## Mus musculus Serine protease inhibitor A3N (Serpina3n)

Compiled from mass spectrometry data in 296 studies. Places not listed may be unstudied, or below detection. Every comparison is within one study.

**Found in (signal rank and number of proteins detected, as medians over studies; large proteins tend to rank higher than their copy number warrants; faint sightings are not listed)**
ascites	#14 of 1500 (2 studies, 7 to 22)
synovial fluid	#23 of 2000 (1 study)
blood plasma (Mus musculus with Candida albicans)	#29 of 450 (1 study)
cerebrospinal fluid	#64 of 900 (8 studies, middle half 45 to 96)
cecal contents (microbial community with Mus musculus)	#120 of 1800 (1 study)
bronchoalveolar lavage fluid	#86 of 690 (4 studies, 74 to 92)
abscess interface (Mus musculus with Staphylococcus aureus)	#160 of 2200 (1 study)
blood plasma	#80 of 440 (19 studies, middle half 56 to 110)
afferent mesenteric lymph	#70 of 330 (1 study)
urine	#140 of 1300 (2 studies, 120 to 160)
efferent mesenteric lymph	#75 of 350 (1 study)
peritoneal mast cells	#280 of 4700 (1 study)
feces (microbial community with Mus musculus)	#110 of 750 (1 study)
kidney cortex	#180 of 1800 (1 study)
blood serum	#84 of 350 (7 studies, 16 to 160)
kidney abscess (Mus musculus with Staphylococcus aureus)	#210 of 2100 (1 study)
thoracic aorta	#420 of 7900 (1 study)
tendon	#250 of 2300 (3 studies, 82 to 1300)
feces	#65 of 140 (1 study)
subcutaneous adipose tissue	#510 of 6200 (2 studies, 57 to 970)
peritoneal fluid	#86 of 160 (1 study)
visceral adipose tissue	#590 of 6300 (2 studies, 68 to 1100)
heart infarct border zone	#420 of 2900 (1 study)
diaphragm	#740 of 6100 (1 study)
tear fluid	#310 of 1100 (1 study)
colon	#830 of 7500 (5 studies, 560 to 6700)
neuroblastoma tumor	#1000 of 8200 (2 studies, 840 to 1200)
subcutaneous white adipose tissue	#880 of 6100 (3 studies, 810 to 1700)
epididymal white adipose tissue	#870 of 5500 (4 studies, 370 to 1200)
back skin dermis	#560 of 1900 (1 study)
brain interstitial fluid	#310 of 510 (1 study)
cecal submucosal edema	#700 of 2100 (1 study)
skin	#800 of 2600 (4 studies, 320 to 2700)
adipose tissue	#1300 of 6500 (1 study)
tibialis anterior muscle	#710 of 1900 (1 study)
heart left ventricle	#1200 of 4700 (2 studies, 450 to 1900)
saliva	#910 of 2700 (1 study)
cortex	#1500 of 6700 (1 study)
gonadal adipose tissue	#1500 of 6400 (1 study)
orthotopic ovarian tumor	#570 of 930 (1 study)
lung neutrophils	#1200 of 4200 (1 study)
peritoneal exudate cells	#1400 of 4700 (1 study)
soleus muscle	#1200 of 3300 (4 studies, 520 to 2200)
skeletal muscle	#1200 of 3500 (8 studies, middle half 830 to 1600)
forepaw	#1200 of 3500 (1 study)
lung	#1700 of 6300 (15 studies, middle half 1200 to 2300)
mast cells	#1700 of 6600 (1 study)
primary hepatocytes	#1500 of 4900 (2 studies, 1500 to 1600)
quadriceps muscle	#1500 of 4200 (2 studies, 1100 to 1800)
aortic arch	#980 of 1700 (1 study)
sciatic nerve	#1900 of 6400 (5 studies, 1600 to 2100)
ear dermis	#1100 of 2000 (1 study)
heart	#1700 of 4500 (21 studies, middle half 1300 to 2900)
paw skin	#2100 of 6900 (2 studies, 1900 to 2300)
prefrontal cortex	#1900 of 5500 (2 studies, 930 to 2800)
brown adipose tissue	#1900 of 5300 (6 studies, 240 to 2900)
liver	#1900 of 5100 (66 studies, middle half 1300 to 2900)
aorta	#1800 of 4400 (3 studies, 260 to 3000)
hepatocytes	#2400 of 7100 (2 studies, 1400 to 3400)
pancreas	#2500 of 7400 (2 studies, 720 to 4200)
kidney	#2200 of 5800 (16 studies, middle half 1500 to 2900)
right atrium	#2100 of 5500 (2 studies, 1500 to 2800)
left atrium	#2200 of 5300 (2 studies, 1700 to 2700)
embryo	#2500 of 5700 (1 study)
right ventricle	#2300 of 4900 (3 studies, 2300 to 2500)
gastrocnemius muscle	#2100 of 3800 (4 studies, 700 to 3100)
hippocampus	#2600 of 5800 (4 studies, 1200 to 4600)
left ventricle	#2400 of 4900 (4 studies, 2200 to 2700)
mammary xenograft tumor (Homo sapiens with Mus musculus)	#3100 of 8100 (1 study)
intestinal epithelial cells	#3100 of 7300 (1 study)
dentate gyrus	#2500 of 4700 (1 study)
dorsal root ganglion	#3600 of 8800 (2 studies, 3300 to 3800)
muscle-tendon junction	#2200 of 3400 (1 study)
testis	#3400 of 7800 (4 studies, 1900 to 5500)
ovary	#3200 of 6900 (2 studies, 2900 to 3600)
splenic red pulp macrophages	#3100 of 6400 (1 study)
stomach	#3500 of 7700 (2 studies, 2600 to 4300)
back skin	#2400 of 3600 (1 study)
brain	#3600 of 7200 (10 studies, middle half 2800 to 5100)
bone marrow	#3800 of 7600 (2 studies, 3200 to 4300)
ileum	#3400 of 6100 (1 study)
NIH-3T3 cells	#2900 of 4300 (1 study)
jejunum	#3900 of 7600 (2 studies, 2600 to 5200)
proximal colon	#3500 of 5900 (1 study)
thymus	#4000 of 7900 (2 studies, 3400 to 4600)
peritoneal macrophages	#3800 of 6800 (1 study)
gonadal white adipocytes	#4100 of 7600 (1 study)
colon (Mus musculus with Citrobacter rodentium)	#3300 of 4700 (1 study)
spleen	#3900 of 6600 (5 studies, 2200 to 5000)
large intestine	#4100 of 7300 (1 study)
microglia	#3900 of 6200 (2 studies, 1500 to 6200)
spinal cord stem cell cultures	#4300 of 7700 (1 study)
embryonic fibroblasts	#4600 of 8800 (1 study)
distal colon	#3800 of 6000 (1 study)
thalamus	#5100 of 8800 (1 study)
hippocampal graft (Homo sapiens with Mus musculus)	#4800 of 7600 (1 study)
cerebellum	#4700 of 6900 (1 study)
kidney glomerulus	#5600 of 8800 (1 study)
spinal cord macrophages	#5800 of 8400 (1 study)

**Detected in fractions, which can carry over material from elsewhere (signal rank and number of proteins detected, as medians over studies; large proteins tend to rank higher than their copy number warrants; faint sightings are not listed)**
cerebrospinal fluid, depleted of abundant proteins	#6 of 220 (1 study)
blood plasma, extracellular vesicles	#40 of 1700 (2 studies, 16 to 63)
reprogrammed hepatocytes, culture medium	#76 of 1700 (1 study)
blood serum, HDL	#47 of 610 (1 study)
astrocytes, culture medium	#120 of 3400 (1 study)
blood serum, depleted of abundant proteins	#57 of 760 (4 studies, 8 to 130)
feces, extracellular proteins (Mus musculus with microbial community)	#41 of 370 (1 study)
blood serum, glycoprotein enrichment	#62 of 600 (1 study)
cortical cultures, culture medium	#140 of 2500 (1 study)
primary hepatocytes, culture medium	#150 of 2900 (1 study)
heart, amyloid fibrils	#67 of 310 (1 study)
3T3-J2 fibroblasts, culture medium	#160 of 1100 (1 study)
blood serum, VLDL	#180 of 960 (1 study)
spinal cord, insoluble fraction	#830 of 3800 (1 study)
gastrocnemius muscle, soluble fraction	#1000 of 4300 (1 study)

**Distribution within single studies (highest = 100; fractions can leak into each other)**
kidney 100, liver 80, brain 41
gonadal adipose tissue 100, heart 96, subcutaneous white adipose tissue 87, lung 71, down to brain 21
sciatic nerve 100, paw skin 73, dorsal root ganglion 37, dorsal spinal cord 8

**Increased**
aorta arch of adult male Ldlr-/- mice; high-fat diet vs normal chow diet: 7.6x (n=5)
aorta of Ldlr-deficient mice; high-fat diet vs regular chow diet, 3 months: 4.6x (n=4)
aorta of Ldlr-deficient mice; high-fat diet vs regular chow diet, 6 months: 4.9x (n=4)
FACS-sorted astrocytes from the ipsilateral brain hemisphere of 15-month-old male C57BL/6 mice; TBI (PBS-treated) vs sham: 3.1x (n=5)
blood plasma of C57BL/6J wild-type mice; Candida albicans infection vs naive, in wild-type mice: 31x (n=6)
blood plasma of TCRα-deficient mice; Candida albicans infection vs naive, in TCRα-deficient mice: 7.8x (n=6)
blood plasma of 8-week-old C57BL/6J wild-type mice; yeast infection (72 h) vs naive, in wild-type mice: 31x (n=6)
blood plasma of 8-week-old TCRα-knockout mice; yeast infection (72 h) vs naive, in TCRα-knockout mice: 7.8x (n=6)
blood plasma of C57BL/6 (Black) mice; 5 days after Trypanosoma brucei brucei infection vs before infection, in control Black mice: 3x (n=4)
blood plasma of haptoglobin-knockout mice; 5 days after Trypanosoma brucei brucei infection vs before infection, in haptoglobin-knockout mice: 4.3x (n=4)
blood plasma of C57BL/6 (Black) mice; 12 days after Trypanosoma brucei brucei infection vs before infection, in control Black mice: 2.2x (n=3)
blood plasma of haptoglobin-knockout mice; 12 days after Trypanosoma brucei brucei infection vs before infection, in haptoglobin-knockout mice: 1.9x (n=3)
serum of mice; 3 Gy X-ray vs 0 Gy, 1 day after irradiation: 4.6x (n=4)
extracellular vesicles isolated from serum of adult male C57BL/6 mice; tibia surgery (24 h) vs saline control: 1.9x (n=5)
serum of adult male DBA/2 mice; malaria-associated ARDS at 7 days post-infection vs uninfected control: 5x (n=4)
serum of adult male DBA/2 mice; malaria-associated ARDS at 9 days post-infection vs uninfected control: 3.4x (n=4)
DTT/ACN-treated serum of adult male DBA/2 mice; malaria-associated ARDS at 7 days post-infection vs uninfected control: 5.8x (n=4)
TCA/acetone-precipitated serum of adult male DBA/2 mice; malaria-associated ARDS at 7 days post-infection vs uninfected control: 6x (n=4)
TCA/acetone-precipitated serum of adult male DBA/2 mice; malaria-associated ARDS at 9 days post-infection vs uninfected control: 4.4x (n=4)
blood serum of adult male C57BL/6JCrl mice; adenine-induced chronic kidney disease vs control diet, both vehicle-treated: 1.5x (n=5)
tibial bone marrow of adult male C57BL/6JCrl mice; adenine-induced chronic kidney disease vs control diet, both vehicle-treated: 2.2x (n=5)
flow-sorted bone marrow neutrophils of adult mice; Candida albicans infection (5 days) vs PBS injection: quantified only in C. albicans infected (n=3)
brains of adult mice; LPS vs vehicle: 6x (n=5)
brain of C57BL/6J mice; 4 weeks vs 1 week of age: 2.8x (n=9)
bronchoalveolar lavage fluid of mice after intratracheal instillation; carbon black (162 µg, day 1) vs vehicle control: 2.9x (n=3)
bronchoalveolar lavage fluid of mice; LPS (48 h) vs unchallenged, wild type mice: 5.7x
bronchoalveolar lavage fluid of mice; LPS (48 h) vs unchallenged, mannose receptor knockout mice: 6.1x
cerebrospinal fluid of old mice; APPPS1 transgenic vs non-transgenic: 3.3x (n=8)
cerebrospinal fluid of mice; A30P alpha-synuclein transgenic vs wild type, at 18 months of age: 14x (n=6)
cerebrospinal fluid of mice; 18 months vs 3 months of age, A30P transgenic: 18x (n=6)
cerebrospinal fluid of adult female mice; 5xFAD (isotype IgG) vs wild type (PBS): 9.1x (n=5)
corpus callosum of mice; lysolecithin lesion at 7 dpi vs no injection: quantified only in 7 dpi (n=4)
corpus callosum of mice; lysolecithin lesion at 14 dpi vs no injection: quantified only in 14 dpi (n=5)
cultured mouse cells; corticosterone (3 h) vs DMSO, at 31 h: 1.7x (n=4)
cultured mouse cells; corticosterone (3 h) vs DMSO, at 43 h: 1.9x (n=4)
distal colon of mice; treated vs untreated: 6.2x (n=8)
primary hepatocytes isolated from mouse liver, cultured; Lrrc58 siRNA B vs scramble siRNA: 1.3x (n=5)
hippocampus of adult male C57BL/6N mice; pilocarpine (24 h) vs sham: 1.6x (n=4)
hippocampus of adult male C57BL/6N mice; pilocarpine-induced status epilepticus vs mock treatment, both 24 h after, diazepam given to both: 4x (n=4)
hippocampus of 10-week-old male mice; CMTR1 conditional knockout (Emx1-Cre) vs wild type: 1.3x (n=4)
kidney of adult mice; unilateral ureteral obstruction vs sham operation: 16x (n=5)
kidney of adult male C57BL/6 mice; sepsis-associated acute kidney injury vs sepsis without kidney injury, both 24 h after LPS: 9.6x (n=6)
kidney of male mice; ischemia-reperfusion injury vs sham, both on control diet: 20x (n=3)
kidney of male mice; ischemia-reperfusion injury vs sham, both on methionine-deprived diet: 13x (n=3)
mitochondria isolated from liver of adult C3H/HeJ mice; DEN-induced tumor vs saline-treated liver: 4x (n=8)
mitochondria isolated from liver of adult C3H/HeJ mice; DEN-induced tumor vs nontumor tissue of DEN-treated mice: 4.8x (n=9)
liver of C57BL/6N-background mice; Apc/Smad4 intestinal cancer cachexia vs wild-type littermates, females: 2.4x (n=2)
liver of C57BL/6N-background mice; Apc/Smad4 intestinal cancer cachexia vs wild-type littermates, males: 2x (n=2)
liver of BALB/c nude mice; SEKI melanoma xenograft cachexia vs tumour-free controls, females: 2.4x (n=2)
liver of BALB/c nude mice; SEKI melanoma xenograft cachexia vs tumour-free controls, males: 2.2x (n=2)
liver of mice; CDAHFD vs regular chow: 2.2x (n=6)
liver of male C57BL/6 mice; CCl4 vs olive oil control: 1.5x (n=3)
liver of mice; HPRT1 DsiRNA lipid nanoparticles vs no lipid nanoparticles, wild type: 2.9x (n=3)
liver of mice; HPRT1 DsiRNA lipid nanoparticles vs no lipid nanoparticles, LDLR knockout: 2.2x (n=3)
livers of adult female mice after 24 h fasting; hepatocyte Tsc1 knockout vs wild type: 1.3x (n=4)
livers of adult female mice after 24 h fasting; hepatocyte Tsc1 knockout with RagA GTP vs wild type: 2.9x (n=4)
liver of mice; advanced NASH (fibrotic) vs normal: 3x (n=8)
liver of mice; Suox knockout vs wild type: 3.9x (n=5)
liver of adult male CD2F1 mice; C26 tumour-bearing cachexia vs PBS control, both vehicle-treated: 6.4x (n=4)
liver of mice; high-fat diet vs normal chow diet: 2x (n=8)
lung of adult male C57BL/6 mice; LPS vs saline control: 20x (n=3)
lung of adult male C57BL/6 mice; LPS plus insulin vs saline control: 25x (n=3)
lung tissue of mice; bleomycin-induced fibrosis at day 28 vs healthy day 0: 2.3x (n=4)
lung tissue of mice; bleomycin vs saline, in Vcan heterozygous mice: 4.8x (n=3)
lung of adult C57BL/6J mice; bleomycin (21 days) vs PBS, in wild type: 2.9x (n=3)
lung of mice; Bothrops jararaca venom (24 h) vs saline: 2.5x (n=6)
cultured primary mouse mast cells; IgE and IL-33 vs untreated: 2.1x (n=4)
cultured primary mouse mast cells; IL-4 and IL-33 vs untreated: 1.6x (n=4)
cultured primary mouse mast cells; IgE, IL-4 and IL-33 vs untreated: 2.2x (n=4)
pancreas of mice; cerulein-induced acute pancreatitis vs sham: 3.9x (n=6)
primary hepatocytes isolated from liver of adult male C57BL/6NTac mice and 2D-cultured vs liver of adult male C57BL/6NTac mice; 24 h 2D culture of primary hepatocytes vs whole liver: 4x (n=8)
proximal colon of mice; treated vs untreated: 5.1x (n=8)
right ventricle of mice; Pkp2 conditional knockout vs control: 1.5x (n=5)
myofibrillar fraction of gastrocnemius muscle of male CD2F1 mice; C26 cancer cachexia vs saline-injected control: quantified only in C26 cachexia (n=6)
back skin of mice; old vs young: 2x (n=4)
skin of mice; skin incision vs sham: 3.2x (n=3)
back skin of adult mice; imiquimod with vehicle gel vs vehicle gel only: 2.3x (n=6)
spleen of C57BL/6J mice; 4 weeks vs 1 week of age: 2x (n=10)
superior mesenteric artery of 14-week-old mice; smooth muscle-specific LRP1 knockout vs wild type: quantified only in LRP1 knockout (n=4)
tears of adult female mice; corneal abrasion (18 h) vs basal, in Pax6+/- mutant mice: 19x (n=5)
tears of adult male mice; corneal abrasion (18 h) vs basal, in Pax6+/+ mice: 3.3x (n=5)
tears of adult male mice; corneal abrasion (18 h) vs basal, in Pax6+/- mutant mice: 19x (n=5)
testis of 11-month-old male mice; human aromatase overexpression (AROM+) vs wild type: 2.5x (n=3)
testis of six-week-old male C57 mice; NHWD870 (4 mg/kg, 3 weeks) vs untreated: 1.7x (n=3)
24 h urine collections from adult LRP2(fl/fl);apoE-Cre mice; proximal tubule megalin deletion vs Cre-negative control, before cardiac arrest and CPR: 3.5x (n=2)

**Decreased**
cultured dorsal root ganglion explants of adult wild-type mice; oxaliplatin (50 uM, 48 h) vs vehicle: 1.7x (n=4)
epididymal visceral white adipose tissue of mice; 4 weeks high-fat diet then 4 weeks chow vs 8 weeks regular chow: 2.8x (n=5)
intestinal epithelial cells isolated from the colon of mice; wild-type Citrobacter rodentium infection vs uninfected: 2x (n=2)
kidney of C57BL/6J mice; 4 weeks vs 1 week of age: 2x (n=10)
kidney of male mice; methionine-deprived diet vs control diet, both after ischemia-reperfusion injury: 1.6x (n=3)
Lin-negative leukemia stem cells sorted from spleens of leukemic mice; Slc6a6 (TauT) knockout vs wild type: 4.3x (n=5)
liver of male C57BL/6 mice; NPLC0393 vs no NPLC0393, both with CCl4: 1.7x (n=3)
liver of adult Nr3c1 fl/fl mice; hepatocyte GR knockout vs GFP control, unfed at zeitgeber time 12: 2.2x (n=6)
liver of adult Nr3c1 fl/fl mice; hepatocyte GR knockout vs GFP control, fed at zeitgeber time 18: 1.7x (n=6)
liver of mice; liver-specific Lonp1 knockout vs wild type: 1.7x (n=3)
liver of mice; long-acting glucagon analogue vs vehicle, chow diet: 2.9x (n=4)
lung of adult C57BL/6J mice; Adh5 knockout vs wild type, both bleomycin-treated: 2x (n=3)
tear fluid of C57BL/6 mice; female vs male, in young mice: 11x (n=9)
white adipose tissue of mice; 5% protein vs 20% protein diet, both high-carbohydrate, wild type: 2x (n=4)

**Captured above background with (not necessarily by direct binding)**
lysosome immunoprecipitates from liver of adult mice; LysoTag (L+) lysosome IP vs control (L-) IP: 51x (n=3)
anti-human alpha-1 antitrypsin immunoprecipitates from livers of male C57BL/6J mice; anti-Z-AAT immunoprecipitation in PiZ mice vs in wild-type mice: quantified only in AAT IP PiZ (n=4)

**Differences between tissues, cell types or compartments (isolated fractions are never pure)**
Mus musculus; dorsal spinal cord vs dorsal root ganglia: 4.9x lower (n=6)
Mus musculus; kidney vs brain: 2.4x higher (n=2)
heart tissue of mice; left atrium vs left ventricle: 1.5x higher (n=3)
Mus musculus; liver vs brain: 3.2x higher (n=2)
Mus musculus; liver vs brain: 1.9x higher (n=2)
Mus musculus; sorted mast cells vs total peritoneal exudate cells: 14x higher (n=6)
heart tissue of mice; right atrium vs right ventricle: 2x higher (n=3)
soleus muscle of mice, dissected into parts; tendon vs central muscle: 5.6x higher (n=4)